# MYZAP – myocardial zonula adherens protein in Sus scrofa

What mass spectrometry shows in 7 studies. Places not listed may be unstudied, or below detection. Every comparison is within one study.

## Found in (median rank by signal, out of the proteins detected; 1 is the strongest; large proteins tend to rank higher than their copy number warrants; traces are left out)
- lung | no. 1000 of 4600 (1 study)
- granulosa cells | no. 1400 of 4300 (1 study)
- heart left ventricle | no. 1400 of 3500 (1 study)
- lung | no. 1900 of 6100 (1 study)
- lung lower lobe | no. 1400 of 3200 (1 study)
- lung upper lobe | no. 1500 of 2900 (1 study)
- heart | no. 1300 of 2400 (1 study)
- right atrium | no. 2900 of 5200 (1 study)
- left atrium | no. 3000 of 5200 (1 study)
- right ventricle | no. 3000 of 5000 (1 study)
- left ventricle | no. 3000 of 5000 (1 study)